Title: NDUFB8 – NADH dehydrogenase [ubiquinone] 1 beta subcomplex subunit 8, mitochondrial, Gallus gallus [Q5ZJW2]

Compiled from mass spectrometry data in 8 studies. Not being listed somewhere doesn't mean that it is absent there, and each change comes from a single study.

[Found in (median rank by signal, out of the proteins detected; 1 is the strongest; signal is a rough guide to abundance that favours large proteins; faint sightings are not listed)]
liver [#370 of 3300 (2 studies, 360 to 390)]
skeletal muscle [#320 of 1000 (1 study)]
brain [#980 of 6300 (1 study)]
midbrain [#1000 of 5800 (1 study)]
breast muscle [#780 of 1300 (1 study)]
chondrogenic micromass culture [#3000 of 5900 (1 study)]

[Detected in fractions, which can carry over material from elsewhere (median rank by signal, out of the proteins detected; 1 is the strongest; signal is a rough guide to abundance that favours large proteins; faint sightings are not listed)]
pectoralis major muscle, sarcoplasmic reticulum [#330 of 1700 (1 study)]

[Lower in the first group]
day 6 vs day 1 of chondrogenic culture, in chondrogenic micromass cultures from chicken embryonic limb bud chondroprogenitor cells: 1.6x (n=3)

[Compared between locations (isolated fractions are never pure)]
migrasomes (trypsin) vs cell body, in Gallus gallus embryo cells: 2.2x higher (n=2)